## transmembrane emp24 domain-containing protein 10 (XP_001926746.1) in Sus scrofa

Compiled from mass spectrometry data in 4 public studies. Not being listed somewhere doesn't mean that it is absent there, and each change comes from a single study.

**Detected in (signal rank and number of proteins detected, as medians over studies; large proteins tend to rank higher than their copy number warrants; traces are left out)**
• mandibular alveolar bone  rank 150 of 400 (1 study)
• maxillary alveolar bone  rank 200 of 430 (1 study)
• muscle satellite cells  rank 830 of 2700 (1 study)
• skeletal muscle (thigh)  rank 820 of 1700 (1 study)
• heart  rank 910 of 1700 (1 study)
• skeletal muscle (upper arm)  rank 940 of 1600 (1 study)
• skeletal muscle  rank 1000 of 1800 (2 studies, 960 to 1100)